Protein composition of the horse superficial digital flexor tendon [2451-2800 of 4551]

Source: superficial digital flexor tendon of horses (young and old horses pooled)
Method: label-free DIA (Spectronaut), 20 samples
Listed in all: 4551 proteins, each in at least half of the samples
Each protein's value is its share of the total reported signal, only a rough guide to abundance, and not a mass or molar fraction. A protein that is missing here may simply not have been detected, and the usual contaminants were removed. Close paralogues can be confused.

Rank,Gene,Protein name,Share (ppm),Found in
2451,ACSS3,"Acyl-CoA synthetase short-chain family member 3, mitochondrial",17,20/20
2452,LOC100630350,Transmembrane protein 14C,17,11/20
2453,OTULINL,OTU deubiquitinase with linear linkage specificity like,17,18/20
2454,TPPP,Tubulin polymerization promoting protein,17,20/20
2455,TOP1,DNA topoisomerase I,16,19/20
2456,METAP2,Methionine aminopeptidase 2,16,20/20
2457,BABAM1,BRISC and BRCA1-A complex member 1,16,19/20
2458,SH3GLB2,Endophilin-B2,16,20/20
2459,ALDH1L2,10-formyltetrahydrofolate dehydrogenase,16,19/20
2460,NCEH1,Neutral cholesterol ester hydrolase 1,16,20/20
2461,HCLS1,Hematopoietic cell-specific Lyn substrate 1,16,19/20
2462,NOP56,Nucleolar protein 56,16,20/20
2463,CCL16,C-C motif chemokine,16,16/20
2464,OSBPL11,Oxysterol-binding protein,16,14/20
2465,CNPY4,Canopy FGF signaling regulator 4,16,19/20
2466,AVEN,Apoptosis and caspase activation inhibitor,16,19/20
2467,NRP2,Neuropilin,16,20/20
2468,UBXN7,UBX domain protein 7,16,20/20
2469,CDK4,Cyclin-dependent kinase 4,16,20/20
2470,TSFM,"Elongation factor Ts, mitochondrial",16,20/20
2471,EXOSC9,Exosome complex component RRP45,16,19/20
2472,TBC1D17,TBC1 domain family member 17,16,19/20
2473,STAM2,Signal transducing adaptor molecule 2,16,16/20
2474,CGNL1,Cingulin like 1,16,20/20
2475,RNASET2,Ribonuclease T2,16,20/20
2476,UBE2H,E2 ubiquitin-conjugating enzyme,16,19/20
2477,CHID1,Chitinase domain-containing protein 1,16,20/20
2478,RP2,Protein XRP2,16,20/20
2479,PTGIS,Prostacyclin synthase,16,20/20
2480,MMP19,Matrix metallopeptidase 19,16,17/20
2481,ILVBL,2-hydroxyacyl-CoA lyase 2,16,20/20
2482,MCRIP1,MAPK regulated corepressor interacting protein 1,16,17/20
2483,SGCB,Beta-sarcoglycan,16,19/20
2484,S100A2,S100 calcium binding protein A2,16,15/20
2485,ETF1,Eukaryotic peptide chain release factor subunit 1,16,20/20
2486,PTGR3,Prostaglandin reductase 3,16,19/20
2487,RBM39,RNA binding motif protein 39,16,20/20
2488,SGSH,N-sulfoglucosamine sulfohydrolase,16,19/20
2489,PRPSAP2,Phosphoribosyl pyrophosphate synthase-associated protein 2,16,20/20
2490,LOC111775633,Pro-cathepsin H,16,19/20
2491,SMYD5,Histone-lysine N-trimethyltransferase SMYD5,16,19/20
2492,NTAQ1,Protein N-terminal glutamine amidohydrolase,16,15/20
2493,TIMM22,Mitochondrial import inner membrane translocase subunit TIM22,16,19/20
2494,ENAH,ENAH actin regulator,16,19/20
2495,PMPCB,Mitochondrial-processing peptidase subunit beta,16,19/20
2496,BCL10,BCL10 immune signaling adaptor,16,18/20
2497,COPS5,COP9 signalosome subunit 5,16,20/20
2498,ITGAX,Integrin subunit alpha X,16,18/20
2499,COPS3,COP9 signalosome complex subunit 3,16,20/20
2500,TBL1XR1,TBL1X/Y related 1,16,20/20
2501,RBM25,RNA binding motif protein 25,16,20/20
2502,TTC1,Tetratricopeptide repeat domain 1,16,19/20
2503,AP1M1,Adaptor related protein complex 1 subunit mu 1,16,20/20
2504,AGO2,Protein argonaute-2,16,18/20
2505,TOR1A,Torsin-1A,16,20/20
2506,CYTH3,Cytohesin 3,16,20/20
2507,GOLPH3,Golgi phosphoprotein 3,16,19/20
2508,C1QA,Complement C1q subcomponent subunit A,16,20/20
2509,ARMCX3,Armadillo repeat containing X-linked 3,16,19/20
2510,WDR91,WD repeat-containing protein 91,16,20/20
2511,AP3D1,Adaptor related protein complex 3 subunit delta 1,16,20/20
2512,ALDH3A1,Aldehyde dehydrogenase,16,18/20
2513,NEK7,NEK6-subfamily protein kinase,16,20/20
2514,SMARCA4,"SWI/SNF related, matrix associated, actin dependent regulator of chromatin, subfamily a, member 4",16,18/20
2515,CPNE2,Copine 2,16,20/20
2516,IMPDH2,Inosine-5'-monophosphate dehydrogenase,16,19/20
2517,TRIP6,Thyroid hormone receptor interactor 6,16,20/20
2518,ERP44,Endoplasmic reticulum protein 44,16,20/20
2519,SRP68,Signal recognition particle subunit SRP68,16,20/20
2520,GNG10,Guanine nucleotide-binding protein subunit gamma,16,15/20
2521,PPIG,peptidylprolyl isomerase,16,18/20
2522,MTURN,Maturin,16,20/20
2523,PKN2,protein kinase C,16,19/20
2524,HHIPL1,HHIP like 1,16,20/20
2525,PON2,Paraoxonase,16,20/20
2526,TK2,Thymidine kinase 2,16,16/20
2527,TOMM22,Mitochondrial import receptor subunit TOM22 homolog,16,18/20
2528,TIMM44,Translocase of inner mitochondrial membrane 44,16,20/20
2529,FERMT3,FERM domain containing kindlin 3,16,20/20
2530,NRP1,Neuropilin,16,20/20
2531,GALK2,Galactokinase 2,16,20/20
2532,MGAM,Maltase-glucoamylase,16,20/20
2533,TOLLIP,Toll interacting protein,16,20/20
2534,MCCC1,Methylcrotonyl-CoA carboxylase subunit 1,16,17/20
2535,PEX14,Peroxisomal membrane protein PEX14,16,20/20
2536,NDRG3,Protein NDRG3,16,19/20
2537,LCMT1,Leucine carboxyl methyltransferase 1,16,19/20
2538,CNTN1,Contactin-1,16,19/20
2539,SAT2,Spermidine/spermine N1-acetyltransferase family member 2,16,17/20
2540,SPARCL1,SPARC like 1,16,20/20
2541,NECTIN2,Nectin cell adhesion molecule 2,16,20/20
2542,GSTZ1,maleylacetoacetate isomerase,16,19/20
2543,ITSN1,Intersectin 1,16,19/20
2544,EIF3L,Eukaryotic translation initiation factor 3 subunit L,16,20/20
2545,SRRM2,Serine/arginine repetitive matrix 2,16,20/20
2546,LOC100060748,RAS p21 protein activator 4,16,19/20
2547,PPP2R5E,Serine/threonine-protein phosphatase 2A 56 kDa regulatory subunit,16,20/20
2548,RAP2B,Ras-related protein Rap-2,16,20/20
2549,TSTD3,Sulfurtransferase,16,17/20
2550,ABAT,"4-aminobutyrate aminotransferase, mitochondrial",16,20/20
2551,KPNA6,Importin subunit alpha,16,20/20
2552,DCXR,L-xylulose reductase,16,20/20
2553,SERINC1,Serine incorporator 1,16,18/20
2554,RGS3,Regulator of G protein signaling 3,16,16/20
2555,UBL4A,Ubiquitin-like protein 4A,15,20/20
2556,DSP,Desmoplakin,15,19/20
2557,MYEF2,Myelin expression factor 2,15,19/20
2558,SMAP2,Small ArfGAP2,15,17/20
2559,PRCP,Prolylcarboxypeptidase,15,19/20
2560,PRPF6,Pre-mRNA-processing factor 6,15,19/20
2561,PAPSS1,3'-phosphoadenosine 5'-phosphosulfate synthase 1,15,20/20
2562,COX7A2L,Cytochrome c oxidase subunit 7A2 like,15,19/20
2563,VARS1,Valine--tRNA ligase,15,20/20
2564,CYB5R1,Cytochrome b5 reductase 1,15,20/20
2565,GTF2I,Ral transcription factor IIi,15,19/20
2566,CIAO1,Probable cytosolic iron-sulfur protein assembly protein CIAO1,15,19/20
2567,RING1,E3 ubiquitin-protein ligase RING1,15,17/20
2568,PPP1R14B,Protein phosphatase 1 regulatory subunit 14,15,20/20
2569,POLR2C,RNA polymerase II subunit C,15,19/20
2570,ATP5F1D,ATP synthase F1 subunit delta,15,20/20
2571,PYM1,"PYM homolog 1, exon junction complex associated factor",15,20/20
2572,USO1,General vesicular transport factor p115,15,20/20
2573,ADISSP,Adipose-secreted signaling protein,15,19/20
2574,LRRFIP1,LRR binding FLII interacting protein 1,15,20/20
2575,PDGFRA,Platelet-derived growth factor receptor alpha,15,19/20
2576,POLR2H,"DNA-directed RNA polymerases I, II, and III subunit RPABC3",15,20/20
2577,TSG101,Tumor susceptibility 101,15,20/20
2578,DGKA,Diacylglycerol kinase,15,20/20
2579,RAB9A,"RAB9A, member RAS onco family",15,18/20
2580,LOC100062369,Enoyl reductase (ER) domain-containing protein,15,15/20
2581,SULT1B1,Sulfotransferase,15,19/20
2582,DYNC1I2,Cytoplasmic dynein 1 intermediate chain 2,15,20/20
2583,BCL2,Apoptosis regulator Bcl-2,15,20/20
2584,NECAP1,Adaptin ear-binding coat-associated protein 1,15,20/20
2585,MPP1,55 kDa erythrocyte membrane protein,15,20/20
2586,MIEN1,Migration and invasion enhancer 1,15,14/20
2587,G3BP2,G3BP stress granule assembly factor 2,15,20/20
2588,RPA2,Replication protein A2,15,15/20
2589,HMOX1,Heme oxygenase 1,15,20/20
2590,EBP,cholestenol Delta-isomerase,15,14/20
2591,NOVA1,NOVA alternative splicing regulator 1,15,18/20
2592,LOC100058979,Proteasome assembly chaperone 2,15,20/20
2593,CHI3L1,Chitinase-3-like protein 1,15,16/20
2594,CDC42EP4,CDC42 effector protein 4,15,17/20
2595,DAPK3,Death associated protein kinase 3,15,17/20
2596,STK4,Serine/threonine-protein kinase 4,15,19/20
2597,LARP1,"La ribonucleoprotein 1, translational regulator",15,19/20
2598,ZFAND2B,Zinc finger AN1-type containing 2B,15,20/20
2599,VPS36,Vacuolar protein-sorting-associated protein 36,15,19/20
2600,AP2A2,AP-2 complex subunit alpha,15,20/20
2601,JUP,Junction plakoglobin,15,20/20
2602,TCERG1,Transcription elongation regulator 1,15,20/20
2603,WDR44,WD repeat-containing protein 44,15,20/20
2604,ACOT13,Acyl-CoA thioesterase 13,15,13/20
2605,FKBP14,peptidylprolyl isomerase,15,19/20
2606,SLMAP,Sarcolemma associated protein,15,20/20
2607,DBT,Dihydrolipoamide acetyltransferase component of pyruvate dehydrogenase complex,15,20/20
2608,ZNF143,Zinc finger protein 143,15,17/20
2609,APOM,Apolipoprotein M,15,18/20
2610,RRAD,"RRAD, Ras related glycolysis inhibitor and calcium channel regulator",15,17/20
2611,SH3KBP1,SH3 domain containing kinase binding protein 1,15,20/20
2612,ALDH1A3,Aldehyde dehydrogenase 1 family member A3,15,20/20
2613,SHMT2,Serine hydroxymethyltransferase,15,19/20
2614,RAE1,Rae1 protein homolog,15,20/20
2615,SAMM50,SAMM50 sorting and assembly machinery component,15,20/20
2616,PTPRC,protein-tyrosine-phosphatase,15,20/20
2617,LOC111771768,BTB domain-containing protein,15,20/20
2618,MSI2,Musashi RNA binding protein 2,15,20/20
2619,CLIP1,CAP-Gly domain containing linker protein 1,15,20/20
2620,ITGB2,Integrin beta,15,20/20
2621,GALE,UDP-glucose 4-epimerase,15,20/20
2622,STEAP4,STEAP4 metalloreductase,15,20/20
2623,MYO18A,Myosin XVIIIA,15,20/20
2624,DDX42,RNA helicase,15,19/20
2625,BCKDHA,2-oxoisovalerate dehydrogenase subunit alpha,15,19/20
2626,PRUNE1,Prune exopolyphosphatase 1,15,19/20
2627,EPS15,Epidermal growth factor receptor pathway substrate 15,15,20/20
2628,FMR1,Fragile X messenger ribonucleoprotein 1,15,15/20
2629,IKBIP,IKBKB interacting protein,15,18/20
2630,ACSL4,long-chain-fatty-acid--CoA ligase,15,20/20
2631,RCC1,Regulator of chromosome condensation 1,15,19/20
2632,COMMD8,COMM domain containing 8,15,18/20
2633,P02800,Metallothionein-1A,15,19/20
2634,CYBC1,Essential for reactive oxygen species protein,15,20/20
2635,LARP7,La-related protein 7,15,19/20
2636,RAB32,Ras-related protein Rab,15,19/20
2637,CCN3,CCN family member 3,15,19/20
2638,FAM120A,Family with sequence similarity 120A,15,20/20
2639,PLCB1,"1-phosphatidylinositol 4,5-bisphosphate phosphodiesterase",14,19/20
2640,TRADD,Tumor necrosis factor receptor type 1-associated DEATH domain protein,14,20/20
2641,PRPF40A,Pre-mRNA processing factor 40 homolog A,14,19/20
2642,CSNK2B,Casein kinase II subunit beta,14,20/20
2643,ELOC,Elongin-C,14,20/20
2644,CDC42EP5,CDC42 effector protein 5,14,14/20
2645,BRD3,Bromodomain containing 3,14,20/20
2646,COQ9,Ubiquinone biosynthesis protein,14,20/20
2647,TBC1D15,TBC1 domain family member 15,14,20/20
2648,TSPAN8,Tetraspanin,14,20/20
2649,MAP1A,Microtubule associated protein 1A,14,20/20
2650,ACBD3,Acyl-CoA binding domain containing 3,14,20/20
2651,AACS,Acetoacetyl-CoA synthetase,14,20/20
2652,PTGES2,Prostaglandin E synthase 2,14,16/20
2653,WDFY1,WD repeat and FYVE domain containing 1,14,20/20
2654,GOLM2,Protein GOLM2,14,20/20
2655,FAM98A,Family with sequence similarity 98 member A,14,20/20
2656,ATP6V1H,V-type proton ATPase subunit H,14,20/20
2657,PCCA,"Propionyl-CoA carboxylase alpha chain, mitochondrial",14,19/20
2658,USP4,Ubiquitin carboxyl-terminal hydrolase,14,19/20
2659,U2SURP,U2 snRNP associated SURP domain containing,14,20/20
2660,NGLY1,Peptide-N(4)-(N-acetyl-beta-glucosaminyl)asparagine amidase,14,19/20
2661,MAPK10,Stress-activated protein kinase JNK,14,19/20
2662,YY1,YY1 transcription factor,14,19/20
2663,ERI3,ERI1 exoribonuclease family member 3,14,19/20
2664,DCUN1D1,DCN1-like protein,14,20/20
2665,RAB27A,Ras-related protein Rab-27A,14,19/20
2666,SNAPIN,Biogenesis of lysosome-related organelles complex 1 subunit 7,14,20/20
2667,EXOC2,Exocyst complex component 2,14,19/20
2668,HSPH1,Heat shock protein 105 kDa,14,20/20
2669,RAB4B,"RAB4B, member RAS oncogene family",14,19/20
2670,U2AF1,U2 small nuclear RNA auxiliary factor 1,14,20/20
2671,UBE2Z,Ubiquitin-conjugating enzyme E2 Z,14,20/20
2672,NFKB2,Nuclear factor kappa B subunit 2,14,20/20
2673,SLC25A13,Solute carrier family 25 member 13,14,16/20
2674,SEC63,"SEC63 homolog, protein translocation regulator",14,19/20
2675,SF3B6,Splicing factor 3b subunit 6,14,20/20
2676,RAB35,"RAB35, member RAS onco family",14,20/20
2677,ARHGAP6,Rho GTPase activating protein 6,14,19/20
2678,JAM2,Junctional adhesion molecule 2,14,18/20
2679,IFI35,Interferon induced protein 35,14,20/20
2680,IGF2R,Insulin like growth factor 2 receptor,14,20/20
2681,C1H1orf198,Chromosome 1 C1orf198 homolog,14,20/20
2682,SHC1,SHC-transforming protein 1,14,19/20
2683,TXN2,Thioredoxin 2,14,19/20
2684,ISCU,Iron-sulfur cluster assembly enzyme,14,20/20
2685,LOC100066738,C-type lectin domain-containing protein,14,18/20
2686,ALDH16A1,Aldehyde dehydrogenase family 16 member A1,14,19/20
2687,SYNJ2BP,Synaptojanin 2 binding protein,14,20/20
2688,LOC111772174,Uncharacterized protein,14,20/20
2689,EPN1,Epsin 1,14,20/20
2690,PRUNE2,Protein prune homolog 2,14,19/20
2691,LOC100059927,60S ribosomal protein L7a,14,18/20
2692,NDUFB3,NADH dehydrogenase [ubiquinone] 1 beta subcomplex subunit 3,14,16/20
2693,TRUB1,tRNA pseudouridine(55) synthase,14,20/20
2694,FGF7,Fibroblast growth factor,14,15/20
2695,CTBP2,C-terminal binding protein 2,14,20/20
2696,SEC24C,"SEC24 homolog C, COPII coat complex component",14,19/20
2697,ETFDH,Electron transfer flavoprotein-ubiquinone oxidoreductase,14,20/20
2698,PPFIBP1,PPFIA binding protein 1,14,20/20
2699,GJA1,Gap junction protein,14,19/20
2700,SNRNP200,U5 small nuclear ribonucleoprotein 200 kDa helicase,14,20/20
2701,PYCR2,Pyrroline-5-carboxylate reductase,14,20/20
2702,HPF1,Histone PARylation factor 1,14,20/20
2703,LSM14A,LSM14A mRNA processing body assembly factor,14,20/20
2704,MSRB3,L-methionine (R)-S-oxide reductase,14,20/20
2705,TMEM231,Transmembrane protein 231,14,20/20
2706,SEMA3B,Semaphorin 3B,14,18/20
2707,CSTA,Cystatin A,14,17/20
2708,LAMTOR2,"Late endosomal/lysosomal adaptor, MAPK and MTOR activator 2",14,20/20
2709,STT3B,dolichyl-diphosphooligosaccharide--protein glycotransferase,14,20/20
2710,ATRN,Attractin,14,20/20
2711,UBFD1,Ubiquitin family domain containing 1,14,17/20
2712,COL6A5,Collagen type VI alpha 5 chain,14,16/20
2713,GIT2,GIT ArfGAP 2,14,20/20
2714,SP3,Sp3 transcription factor,14,20/20
2715,DIAPH2,Diaphanous related formin 2,14,19/20
2716,FNBP1,Formin binding protein 1,14,19/20
2717,NUDCD1,NudC domain-containing protein 1,14,20/20
2718,COL6A6,Collagen type VI alpha 6 chain,14,18/20
2719,NPC1,NPC intracellular cholesterol transporter 1,14,20/20
2720,AASS,Aminoadipate-semialdehyde synthase,14,20/20
2721,IRF3,Interferon regulatory factor 3,14,19/20
2722,DDX46,ATP-dependent RNA helicase,14,19/20
2723,RBPJ,Recombination signal binding protein for immunoglobulin kappa J region,14,20/20
2724,CARMIL1,Capping protein regulator and myosin 1 linker 1,14,20/20
2725,ELMO1,Engulfment and cell motility 1,14,20/20
2726,IDH3G,Isocitrate dehydrogenase,14,20/20
2727,MCU,Calcium uniporter protein,14,19/20
2728,CTSA,Carboxypeptidase,14,20/20
2729,CCDC124,Coiled-coil domain containing 124,14,19/20
2730,NAALADL2,N-acetylated alpha-linked acidic dipeptidase like 2,14,18/20
2731,BAX,"BCL2 associated X, apoptosis regulator",14,20/20
2732,TRAPPC1,Trafficking protein particle complex subunit,14,18/20
2733,EML1,EMAP like 1,14,20/20
2734,TXLNA,Taxilin alpha,14,19/20
2735,SNX15,Sorting nexin 15,14,17/20
2736,LYPLAL1,palmitoyl-protein hydrolase,14,19/20
2737,NUP58,Nucleoporin 58,14,19/20
2738,UBXN4,UBX domain-containing protein 4,14,20/20
2739,DAP,Death associated protein,14,18/20
2740,PRKD1,Serine/threonine-protein kinase,14,18/20
2741,APBB1IP,Amyloid beta A4 precursor protein-binding family B member 1-interacting protein,14,19/20
2742,TM2D2,TM2 domain-containing protein 2,14,15/20
2743,LOC106783161,Sushi domain-containing protein,14,20/20
2744,CDK9,Cyclin dependent kinase 9,13,11/20
2745,PLEKHO2,Pleckstrin homology domain containing O2,13,20/20
2746,ZRANB2,Zinc finger Ran-binding domain-containing protein 2,13,19/20
2747,COPS7A,COP9 signalosome subunit 7A,13,20/20
2748,MBLAC1,Metallo-beta-lactamase domain-containing protein 1,13,20/20
2749,H1-12,"H1.12 linker histone, cluster member",13,17/20
2750,PPIC,Peptidyl-prolyl cis-trans isomerase,13,20/20
2751,SMARCA5,"SWI/SNF related, matrix associated, actin dependent regulator of chromatin, subfamily a, member 5",13,19/20
2752,ST3GAL6,"Type 2 lactosamine alpha-2,3-sialyltransferase",13,19/20
2753,APOB,Apolipoprotein B,13,20/20
2754,P4HA1,Prolyl 4-hydroxylase subunit alpha-1,13,20/20
2755,MYG1,MYG1 exonuclease,13,20/20
2756,RDH11,NADP-retinol dehydrogenase,13,17/20
2757,RBKS,Ribokinase,13,20/20
2758,LLGL1,LLGL scribble cell polarity complex component 1,13,19/20
2759,SDR39U1,Short chain dehydrogenase/reductase family 39U member 1,13,20/20
2760,DFFA,DNA fragmentation factor subunit alpha,13,19/20
2761,NUP54,Nucleoporin 54,13,20/20
2762,CTSF,Cathepsin F,13,20/20
2763,NMI,N-myc and STAT interactor,13,17/20
2764,CDC42EP1,CDC42 effector protein 1,13,15/20
2765,ARSB,Arylsulfatase B,13,19/20
2766,YTHDC1,YTH domain-containing family protein,13,16/20
2767,POLR2E,"RNA polymerase II, I and III subunit E",13,20/20
2768,TERF2IP,Telomeric repeat-binding factor 2-interacting protein 1,13,18/20
2769,NUP98,Nuclear pore complex protein Nup98-Nup96,13,20/20
2770,PAF1,RNA polymerase II-associated factor 1 homolog,13,19/20
2771,LOC100055507,SH3 domain-containing protein,13,19/20
2772,NDUFA7,NADH dehydrogenase [ubiquinone] 1 alpha subcomplex subunit 7,13,20/20
2773,MGMT,Methylated-DNA--protein-cysteine methyltransferase,13,19/20
2774,NT5DC1,5'-nucleotidase domain containing 1,13,18/20
2775,EIF4G3,Eukaryotic translation initiation factor 4 gamma 3,13,20/20
2776,MTHFS,5-formyltetrahydrofolate cyclo-ligase,13,19/20
2777,CPT2,"Carnitine O-palmitoyltransferase 2, mitochondrial",13,19/20
2778,TRAPPC5,Trafficking protein particle complex subunit 5,13,15/20
2779,F6VZR0,Galectin,13,15/20
2780,USP39,ubiquitinyl hydrolase 1,13,19/20
2781,LOXL3,Lysyl oxidase homolog,13,15/20
2782,SCARA5,Scavenger receptor class A member 5,13,20/20
2783,EXOC4,Exocyst complex component Sec8,13,20/20
2784,GIT1,GIT ArfGAP 1,13,18/20
2785,HTRA2,HtrA serine peptidase 2,13,17/20
2786,SH3D19,SH3 domain containing 19,13,18/20
2787,WASHC1,WH2 domain-containing protein,13,19/20
2788,TANGO2,Transport and golgi organization 2 homolog,13,19/20
2789,NUMB,Protein numb homolog,13,18/20
2790,TGOLN2,Trans-golgi network protein 2,13,20/20
2791,NUP35,Nucleoporin NUP53,13,20/20
2792,CRELD2,protein disulfide-isomerase,13,19/20
2793,LUC7L3,LUC7 like 3 pre-mRNA splicing factor,13,20/20
2794,TMEM205,Transmembrane protein 205,13,18/20
2795,AKT1,RAC-alpha serine/threonine-protein kinase,13,20/20
2796,COQ3,"Ubiquinone biosynthesis O-methyltransferase, mitochondrial",13,16/20
2797,PNN,Pinin,13,20/20
2798,UBLCP1,Ubiquitin-like domain-containing CTD phosphatase 1,13,17/20
2799,KIAA1217,KIAA1217,13,18/20
2800,RCC2,Regulator of chromosome condensation 2,13,20/20